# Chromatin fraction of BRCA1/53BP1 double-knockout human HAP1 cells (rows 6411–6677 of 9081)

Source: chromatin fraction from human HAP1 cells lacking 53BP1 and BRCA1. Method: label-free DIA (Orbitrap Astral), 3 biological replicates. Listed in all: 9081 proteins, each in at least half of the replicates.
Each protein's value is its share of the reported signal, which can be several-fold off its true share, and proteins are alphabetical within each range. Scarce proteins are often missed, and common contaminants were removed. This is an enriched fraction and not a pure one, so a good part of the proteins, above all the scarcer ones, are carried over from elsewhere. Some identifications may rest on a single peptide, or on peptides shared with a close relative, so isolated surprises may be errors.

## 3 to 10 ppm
gene_name	accession	name	annotated_in
ACBD6	Q9BR61	Acyl-CoA-binding domain-containing protein 6	cytoplasm and nucleus
ADGRL2	O95490	Adhesion G protein-coupled receptor L2	postsynaptic cell membrane
AFAP1	Q8N556	Actin filament-associated protein 1	cytoplasm and cytoskeleton
AGRN	O00468	Agrin	secreted and extracellular space
AGTPBP1	Q9UPW5	Cytosolic carboxypeptidase 1	cytoplasm and cytosol
AKAP5	P24588	A-kinase anchor protein 5	postsynaptic recycling endosome membrane and cell projection
AKTIP	Q9H8T0	AKT-interacting protein	cytoplasm and cell membrane
AMOTL1	Q8IY63	Angiomotin-like protein 1	cell junction and tight junction
ANKS1A	Q92625	Ankyrin repeat and SAM domain-containing protein 1A	cytoplasm and cell projection
AP4S1	Q9Y587	AP-4 complex subunit sigma-1	Golgi
AP5B1	Q2VPB7	AP-5 complex subunit beta-1	
AP5S1	Q9NUS5	AP-5 complex subunit sigma-1	cytoplasm and cytosol
ARSK	Q6UWY0	Arylsulfatase K	secreted and lysosome
ATF2	P15336	Cyclic AMP-dependent transcription factor ATF-2	nucleus and cytoplasm
ATG101	Q9BSB4	Autophagy-related protein 101	cytoplasm and preautophagosomal structure
ATG12	O94817	Ubiquitin-like protein ATG12	cytoplasm and preautophagosomal structure membrane
ATG4A	Q8WYN0	Cysteine protease ATG4A	cytoplasm
BAHD1	Q8TBE0	Bromo adjacent homology domain-containing 1 protein	nucleus and chromosome
BBS4	Q96RK4	BBSome complex member BBS4	cytoplasm and cytoskeleton
BCL9	O00512	B-cell CLL/lymphoma 9 protein	nucleus
BCL9L	Q86UU0	B-cell CLL/lymphoma 9-like protein	nucleus
BECN1	Q14457	Beclin-1	cytoplasm and Golgi
BIN3	Q9NQY0	Bridging integrator 3	cytoplasm and cytoskeleton
BMPR2	Q13873	Bone morphogenetic protein receptor type-2	cell membrane
BNIP3L	O60238	BCL2/adenovirus E1B 19 kDa protein-interacting protein 3-like	nucleus and endoplasmic reticulum
BORCS6	Q96GS4	BLOC-1-related complex subunit 6	lysosome
BTN3A3	O00478	Butyrophilin subfamily 3 member A3	cell membrane
CACNB2/CACNB3/CACNB4	Q08289	Voltage-dependent L-type calcium channel subunit beta-2	cell membrane and sarcolemma
CAMSAP2	Q08AD1	Calmodulin-regulated spectrin-associated protein 2	cytoplasm and cytoskeleton
CBARP	Q8N350	Voltage-dependent calcium channel beta subunit-associated regulatory protein	cytoplasmic vesicle and secretory vesicle
CCDC120	Q96HB5	Coiled-coil domain-containing protein 120	cytoplasm and cytoskeleton
CCDC28A	Q8IWP9	Coiled-coil domain-containing protein 28A	
CD109	Q6YHK3	CD109 antigen	cell membrane
CD200	P41217	OX-2 membrane glycoprotein	cell membrane
CD82	P27701	CD82 antigen	cell membrane and cytoplasmic vesicle
CDS1	Q92903	Phosphatidate cytidylyltransferase 1	endoplasmic reticulum
CEP104	O60308	Centrosomal protein of 104 kDa	cell projection and cilium
CEP120	Q8N960	Centrosomal protein of 120 kDa	cytoplasm and cytoskeleton
CEP85	Q6P2H3	Centrosomal protein of 85 kDa	cytoplasm and cytoskeleton
CHRNE	Q04844	Acetylcholine receptor subunit epsilon	postsynaptic cell membrane and cell membrane
CHUK	O15111	Inhibitor of nuclear factor kappa-B kinase subunit alpha	cytoplasm and nucleus
CIAO2B	Q9Y3D0	Cytosolic iron-sulfur assembly component 2B	nucleus and cytoplasm
CIP2A	Q8TCG1	Protein CIP2A	cytoplasm and chromosome
CKAP2L	Q8IYA6	Cytoskeleton-associated protein 2-like	cytoplasm and cytoskeleton
CKS2	P33552	Cyclin-dependent kinases regulatory subunit 2	
COL6A2	P12110	Collagen alpha-2(VI) chain	secreted and extracellular space
COMMD8	Q9NX08	COMM domain-containing protein 8	cytoplasm and nucleus
COPRS	Q9NQ92	Coordinator of PRMT5 and differentiation stimulator	nucleus
COQ2	Q96H96	4-hydroxybenzoate polyprenyltransferase, mitochondrial	mitochondrion
COX7C	P15954	Cytochrome c oxidase subunit 7C, mitochondrial	mitochondrion
CPAP	Q9HC77	Centrosomal P4.1-associated protein	cytoplasm and cytoskeleton
CSPP1	Q1MSJ5	Centrosome and spindle pole-associated protein 1	cytoplasm and cytoskeleton
CYB5D2	Q8WUJ1	Neuferricin	secreted
CYP2U1	Q7Z449	Cytochrome P450 2U1	endoplasmic reticulum and microsome membrane
DAPK2	Q9UIK4	Death-associated protein kinase 2	cytoplasm and cytoplasmic vesicle
DBF4	Q9UBU7	Protein DBF4 homolog A	nucleus
DCAF5	Q96JK2	DDB1- and CUL4-associated factor 5	
DCBLD2	Q96PD2	Discoidin, CUB and LCCL domain-containing protein 2	membrane
DCUN1D4	Q92564	DCN1-like protein 4	nucleus
DHRS11	Q6UWP2	Dehydrogenase/reductase SDR family member 11	secreted
DMXL2	Q8TDJ6	DmX-like protein 2	cytoplasmic vesicle and secretory vesicle
DOCK11	Q5JSL3	Dedicator of cytokinesis protein 11	
DOCK8	Q8NF50	Dedicator of cytokinesis protein 8	cytoplasm and cell membrane
DPH6	Q7L8W6	Diphthine--ammonia ligase	
DTNBP1	Q96EV8	Dysbindin	cytoplasm and cytoplasmic vesicle membrane
DYM	Q7RTS9	Dymeclin	cytoplasm and Golgi
DZIP3	Q86Y13	E3 ubiquitin-protein ligase DZIP3	cytoplasm
EAF1	Q96JC9	ELL-associated factor 1	nucleus and cajal body
EDEM3	Q9BZQ6	ER degradation-enhancing alpha-mannosidase-like protein 3	endoplasmic reticulum
EEIG2	Q5T8I3	EEIG family member 2	
ELMO2	Q96JJ3	Engulfment and cell motility protein 2	cytoplasm and cytosol
ENTPD4	Q9Y227	Ectonucleoside triphosphate diphosphohydrolase 4	cytoplasmic vesicle and autophagosome membrane
EPC1	Q9H2F5	Enhancer of polycomb homolog 1	nucleus and cytoplasm
ERF	P50548	ETS domain-containing transcription factor ERF	nucleus
ERVK-5/ERVK-9/ERVK-7/…	Q9HDB9	Endogenous retrovirus group K member 5 Gag polyprotein	cell membrane
FBXL6	Q8N531	F-box/LRR-repeat protein 6	
FBXO17	Q96EF6	F-box only protein 17	
FBXO46	Q6PJ61	F-box only protein 46	
FBXO5	Q9UKT4	F-box only protein 5	nucleus and cytoplasm
FBXO9	Q9UK97	F-box only protein 9	cytoplasm
FBXW4	P57775	F-box/WD repeat-containing protein 4	
FGFR4	P22455	Fibroblast growth factor receptor 4	cell membrane and endosome
FKBP7	Q9Y680	Peptidyl-prolyl cis-trans isomerase FKBP7	endoplasmic reticulum
FOXP4	Q8IVH2	Forkhead box protein P4	nucleus
FRMD8	Q9BZ67	FERM domain-containing protein 8	cytoplasm and cytosol
GALNS	P34059	N-acetylgalactosamine-6-sulfatase	lysosome
GALNT11	Q8NCW6	Polypeptide N-acetylgalactosaminyltransferase 11	Golgi
GASK1B	Q6UWH4	Golgi-associated kinase 1B	Golgi
GDAP2	Q9NXN4	Ganglioside-induced differentiation-associated protein 2	
GMEB1	Q9Y692	Glucocorticoid modulatory element-binding protein 1	nucleus and cytoplasm
GNL2	Q13823	Nucleolar GTP-binding protein 2	nucleus and nucleolus
GNPDA2	Q8TDQ7	Glucosamine-6-phosphate deaminase 2	cytoplasm
GON4L	Q3T8J9	GON-4-like protein	nucleus
GSTCD	Q8NEC7	Glutathione S-transferase C-terminal domain-containing protein	cytoplasm
GTF2IRD1	Q9UHL9	General transcription factor II-I repeat domain-containing protein 1	nucleus
GTPBP8	Q8N3Z3	GTP-binding protein 8	
GUCY1B1	Q02153	Guanylate cyclase soluble subunit beta-1	cytoplasm
HDAC9	Q9UKV0	Histone deacetylase 9	nucleus
HEATR6	Q6AI08	HEAT repeat-containing protein 6	
HNMT	P50135	Histamine N-methyltransferase	cytoplasm
HOOK1	Q9UJC3	Protein Hook homolog 1	cytoplasm and cytoskeleton
HOXA10	P31260	Homeobox protein Hox-A10	nucleus
HSP90AA4P	Q58FG1	Putative heat shock protein HSP 90-alpha A4	cytoplasm
IFT80	Q9P2H3	Intraflagellar transport protein 80 homolog	cytoplasm and cytoskeleton
INPP4A	Q96PE3	Inositol polyphosphate-4-phosphatase type I A	early endosome membrane and recycling endosome membrane
IRF2	P14316	Interferon regulatory factor 2	nucleus
ITGB4	P16144	Integrin beta-4	cell membrane and cell junction
KAT5	Q92993	Histone acetyltransferase KAT5	nucleus and chromosome
KIFAP3	Q92845	Kinesin-associated protein 3	
KLHDC3	Q9BQ90	Kelch domain-containing protein 3	cytoplasm
KLHL11	Q9NVR0	Kelch-like protein 11	
KLHL25	Q9H0H3	Kelch-like protein 25	
LDLRAP1	Q5SW96	Low density lipoprotein receptor adapter protein 1	cytoplasm
LIFR	P42702	Leukemia inhibitory factor receptor	cell membrane and secreted
LIG4	P49917	DNA ligase 4	nucleus
LIPT2	A6NK58	Octanoyl-[acyl-carrier-protein]:protein N-octanoyltransferase LIPT2, mitochondrial	mitochondrion
LPCAT4	Q643R3	Lysophospholipid acyltransferase LPCAT4	endoplasmic reticulum
LRCH3	Q96II8	DISP complex protein LRCH3	cytoplasm
LRRC42	Q9Y546	Leucine-rich repeat-containing protein 42	
LYSMD2	Q8IV50	LysM and putative peptidoglycan-binding domain-containing protein 2	
MAP2K7	O14733	Dual specificity mitogen-activated protein kinase kinase 7	nucleus and cytoplasm
MBOAT1	Q6ZNC8	Membrane-bound glycerophospholipid O-acyltransferase 1	endoplasmic reticulum
MCEE	Q96PE7	Methylmalonyl-CoA epimerase, mitochondrial	mitochondrion
MCUB	Q9NWR8	Calcium uniporter regulatory subunit MCUb, mitochondrial	mitochondrion
MECOM/PRDM16	Q03112	Histone-lysine N-methyltransferase MECOM	nucleus and cytoplasm
MED22	Q15528	Mediator of RNA polymerase II transcription subunit 22	nucleus
MED6	O75586	Mediator of RNA polymerase II transcription subunit 6	nucleus
MEF2D/MEF2C/MEF2A	Q14814	Myocyte-specific enhancer factor 2D	nucleus
MEX3C/MEX3B	Q5U5Q3	RNA-binding E3 ubiquitin-protein ligase MEX3C	cytoplasm and nucleus
MICAL1	Q8TDZ2	[F-actin]-monooxygenase MICAL1	cytoplasm and cytoskeleton
MICB	Q29980	MHC class I polypeptide-related sequence B	cell membrane
MIER3	Q7Z3K6	Mesoderm induction early response protein 3	nucleus
MINDY3	Q9H8M7	Ubiquitin carboxyl-terminal hydrolase MINDY-3	nucleus
MLX	Q9UH92	Max-like protein X	cytoplasm and nucleus
MND1	Q9BWT6	Meiotic nuclear division protein 1 homolog	nucleus
MNX1	P50219	Motor neuron and pancreas homeobox protein 1	nucleus
MOCS3	O95396	Adenylyltransferase and sulfurtransferase MOCS3	cytoplasm and cytosol
MYBL2	P10244	Myb-related protein B	nucleus
MYO5C	Q9NQX4	Unconventional myosin-Vc	
NBEAL1	Q6ZS30	Neurobeachin-like protein 1	
NBR1	Q14596	Next to BRCA1 gene 1 protein	cytoplasm and cytoplasmic vesicle
NDRG2	Q9UN36	Protein NDRG2	cytoplasm and perinuclear region
NDST1	P52848	Bifunctional heparan sulfate N-deacetylase/N-sulfotransferase 1	Golgi
NEK4	P51957	Serine/threonine-protein kinase Nek4	cell projection and cilium
NEURL4	Q96JN8	Neuralized-like protein 4	cytoplasm and cytoskeleton
NFKBIB	Q15653	NF-kappa-B inhibitor beta	cytoplasm and nucleus
NHEJ1	Q9H9Q4	Non-homologous end-joining factor 1	nucleus and chromosome
NMT2	O60551	Glycylpeptide N-tetradecanoyltransferase 2	cytoplasm and membrane
NOL12	Q9UGY1	Nucleolar protein 12	nucleus and nucleolus
NPRL3	Q12980	GATOR1 complex protein NPRL3	lysosome
NRP1	O14786	Neuropilin-1	secreted and mitochondrion
OPHN1	O60890	Oligophrenin-1	postsynapse and presynapse
OSBPL10	Q9BXB5	Oxysterol-binding protein-related protein 10	cytoplasm and cytoskeleton
OTUD3	Q5T2D3	OTU domain-containing protein 3	cytoplasm and nucleus
OXR1	Q8N573	Oxidation resistance protein 1	mitochondrion
PAAT	Q9H8K7	ATPase PAAT	cytoplasm and mitochondrion
PAN3	Q58A45	PAN2-PAN3 deadenylation complex subunit PAN3	cytoplasm and p-body
PANX2	Q96RD6	Pannexin-2	cell membrane and Golgi
PARP4	Q9UKK3	Protein mono-ADP-ribosyltransferase PARP4	cytoplasm and nucleus
PATZ1	Q9HBE1	POZ-, AT hook-, and zinc finger-containing protein 1	nucleus
PCBD2	Q9H0N5	Pterin-4-alpha-carbinolamine dehydratase 2	
PEX26	Q7Z412	Peroxisome assembly protein 26	peroxisome
PFDN5	Q99471	Prefoldin subunit 5	nucleus and cytoplasm
PFDN6	O15212	Prefoldin subunit 6	
PGS1	Q32NB8	CDP-diacylglycerol--glycerol-3-phosphate 3-phosphatidyltransferase, mitochondrial	mitochondrion
PHACTR4	Q8IZ21	Phosphatase and actin regulator 4	cytoplasm and cell projection
PHF12	Q96QT6	PHD finger protein 12	nucleus
PJA2	O43164	E3 ubiquitin-protein ligase Praja-2	cytoplasm and cell membrane
PKN3	Q6P5Z2	Serine/threonine-protein kinase N3	nucleus and cytoplasm
PLCD3	Q8N3E9	1-phosphatidylinositol 4,5-bisphosphate phosphodiesterase delta-3	membrane and cytoplasm
PLEKHG1	Q9ULL1	Pleckstrin homology domain-containing family G member 1	
PNMA1	Q8ND90	Paraneoplastic antigen Ma1	nucleus and nucleolus
POC1B	Q8TC44	POC1 centriolar protein homolog B	cytoplasm and cytoskeleton
POLE4	Q9NR33	DNA polymerase epsilon subunit 4	nucleus
POMT2	Q9UKY4	Protein O-mannosyl-transferase 2	endoplasmic reticulum
PPM1F	P49593	Protein phosphatase 1F	
PPP4R4	Q6NUP7	Serine/threonine-protein phosphatase 4 regulatory subunit 4	cytoplasm
PRIMPOL	Q96LW4	DNA-directed primase/polymerase protein	nucleus and mitochondrion
PRKCZ	Q05513	Protein kinase C zeta type	cytoplasm and endosome
PRKD2	Q9BZL6	Serine/threonine-protein kinase D2	cytoplasm and cell membrane
PRMT6	Q96LA8	Protein arginine N-methyltransferase 6	nucleus
PROSER1	Q86XN7	Proline and serine-rich protein 1	
PSMB9	P28065	Proteasome subunit beta type-9	cytoplasm and nucleus
PSMC3IP	Q9P2W1	Homologous-pairing protein 2 homolog	nucleus
PTER	Q96BW5	N-acetyltaurine hydrolase	cytoplasm and cytosol
PTOV1	Q86YD1	Prostate tumor-overexpressed gene 1 protein	cytoplasm and nucleus
PTS	Q03393	6-pyruvoyl tetrahydrobiopterin synthase	
RAB38	P57729	Ras-related protein Rab-38	cell membrane and melanosome
RABAC1	Q9UI14	Prenylated Rab acceptor protein 1	cell membrane and cytoplasm
RAD54B	Q9Y620	DNA repair and recombination protein RAD54B	nucleus
RAD54L2	Q9Y4B4	Helicase ARIP4	nucleus
RAD9A	Q99638	Cell cycle checkpoint control protein RAD9A	nucleus
RASSF1	Q9NS23	Ras association domain-containing protein 1	cytoplasm and cytoskeleton
RC3H2	Q9HBD1	Roquin-2	cytoplasm and p-body
RETREG1	Q9H6L5	Reticulophagy regulator 1	Golgi and endoplasmic reticulum
RNF126	Q9BV68	E3 ubiquitin-protein ligase RNF126	cytoplasm and nucleus
RPF1	Q9H9Y2	Ribosome production factor 1	nucleus and nucleolus
RPP25	Q9BUL9	Ribonuclease P protein subunit p25	nucleus and nucleolus
SALL1	Q9NSC2	Sal-like protein 1	nucleus
SDHD	O14521	Succinate dehydrogenase [ubiquinone] cytochrome b small subunit, mitochondrial	mitochondrion
SEMA4G	Q9NTN9	Semaphorin-4G	cell membrane
SENP8	Q96LD8	Sentrin-specific protease 8	
SGSH	P51688	N-sulphoglucosamine sulphohydrolase	lysosome
SH3KBP1	Q96B97	SH3 domain-containing kinase-binding protein 1	cytoplasm and cytoskeleton
SIKE1	Q9BRV8	Suppressor of IKBKE 1	cytoplasm
SLAIN1	Q8ND83	SLAIN motif-containing protein 1	cytoplasm and cytoskeleton
SLC20A2	Q08357	Sodium-dependent phosphate transporter 2	cell membrane and apical cell membrane
SLC22A5	O76082	Organic cation/carnitine transporter 2	cell membrane and apical cell membrane
SLC35E2B	P0CK96	Solute carrier family 35 member E2B	membrane
SLC52A2	Q9HAB3	Solute carrier family 52, riboflavin transporter, member 2	cell membrane
SMG1	Q96Q15	Serine/threonine-protein kinase SMG1	nucleus and cytoplasm
SMG7	Q92540	Nonsense-mediated mRNA decay factor SMG7	cytoplasm and nucleus
SNX8	Q9Y5X2	Sorting nexin-8	early endosome membrane
SREBF2	Q12772	Sterol regulatory element-binding protein 2	endoplasmic reticulum and Golgi
SRR	Q9GZT4	Serine racemase	
SRSF8	Q9BRL6	Serine/arginine-rich splicing factor 8	nucleus
SS18	Q15532	Protein SSXT	nucleus
SSH2	Q76I76	Protein phosphatase Slingshot homolog 2	cytoplasm and cytoskeleton
ST3GAL1	Q11201	CMP-N-acetylneuraminate-beta-galactosamide-alpha-2,3-sialyltransferase 1	Golgi and secreted
ST3GAL4	Q11206	CMP-N-acetylneuraminate-beta-galactosamide-alpha-2,3-sialyltransferase 4	Golgi and secreted
STMN3	Q9NZ72	Stathmin-3	Golgi and cell projection
STON1	Q9Y6Q2	Stonin-1	cytoplasm and membrane
SYN3	O14994	Synapsin-3	cytoplasmic vesicle and secretory vesicle
SYNRG	Q9UMZ2	Synergin gamma	cytoplasm and Golgi
TAF12	Q16514	Transcription initiation factor TFIID subunit 12	nucleus
TBC1D17	Q9HA65	TBC1 domain family member 17	cytoplasmic vesicle and autophagosome
TBPL1	P62380	TATA box-binding protein-like 1	cytoplasm and nucleus
TDRD7	Q8NHU6	Tudor domain-containing protein 7	cytoplasm
TENT2	Q6PIY7	Poly(A) RNA polymerase GLD2	cytoplasm and nucleus
TIMM17A	Q99595	Mitochondrial import inner membrane translocase subunit Tim17-A	mitochondrion
TLK1	Q9UKI8	Serine/threonine-protein kinase tousled-like 1	nucleus
TMEM104	Q8NE00	Transmembrane protein 104	membrane
TMEM131L	A2VDJ0	Transmembrane protein 131-like	cell membrane and cytoplasm
TMEM185B	Q9H7F4	Transmembrane protein 185B	membrane
TMEM94	Q12767	Transmembrane protein 94	endoplasmic reticulum
TOR1B	O14657	Torsin-1B	endoplasmic reticulum and nucleus
TPCN2	Q8NHX9	Two pore channel protein 2	late endosome membrane and lysosome
TPRN	Q4KMQ1	Taperin	cell projection and stereocilium
TRAF6	Q9Y4K3	TNF receptor-associated factor 6	cytoplasm and cell cortex
TRAPPC12	Q8WVT3	Trafficking protein particle complex subunit 12	endoplasmic reticulum and nucleus
TRAPPC6B	Q86SZ2	Trafficking protein particle complex subunit 6B	Golgi and endoplasmic reticulum
TRAPPC9	Q96Q05	Trafficking protein particle complex subunit 9	Golgi and endoplasmic reticulum
TUSC2	O75896	Tumor suppressor candidate 2	
TYMP	P19971	Thymidine phosphorylase	
UBR3	Q6ZT12	E3 ubiquitin-protein ligase UBR3	membrane
ULBP1/ULBP3	Q9BZM6	UL16-binding protein 1	cell membrane and endoplasmic reticulum
USP33	Q8TEY7	Ubiquitin carboxyl-terminal hydrolase 33	cytoplasm and perinuclear region
VPS11	Q9H270	Vacuolar protein sorting-associated protein 11 homolog	endosome and late endosome membrane
VPS37A	Q8NEZ2	Vacuolar protein sorting-associated protein 37A	late endosome membrane and nucleus
VPS39	Q96JC1	Vam6/Vps39-like protein	cytoplasm and lysosome
WDR13	Q9H1Z4	WD repeat-containing protein 13	nucleus
WWC2	Q6AWC2	Protein WWC2	cytoplasm and cytosol
WWTR1	Q9GZV5	WW domain-containing transcription regulator protein 1	nucleus and cytoplasm
ZBTB3	Q9H5J0	Zinc finger and BTB domain-containing protein 3	nucleus
ZBTB9	Q96C00	Zinc finger and BTB domain-containing protein 9	nucleus
ZDBF2	Q9HCK1	DBF4-type zinc finger-containing protein 2	
ZDHHC17	Q8IUH5	Palmitoyltransferase ZDHHC17	Golgi and cytoplasmic vesicle membrane
ZFAND2B	Q8WV99	AN1-type zinc finger protein 2B	endoplasmic reticulum
ZFYVE16	Q7Z3T8	Zinc finger FYVE domain-containing protein 16	cytoplasm and early endosome membrane
ZHX2	Q9Y6X8	Zinc fingers and homeoboxes protein 2	nucleus
ZKSCAN1	P17029	Zinc finger protein with KRAB and SCAN domains 1	nucleus
ZNF281	Q9Y2X9	Zinc finger protein 281	nucleus
ZNF316	A6NFI3	Zinc finger protein 316	nucleus
ZNF589	Q86UQ0	Zinc finger protein 589	nucleus
ZNF646	O15015	Zinc finger protein 646	nucleus
ZNF706	Q9Y5V0	Zinc finger protein 706	cytoplasm and nucleus
ZNF865	P0CJ78	Zinc finger protein 865	nucleus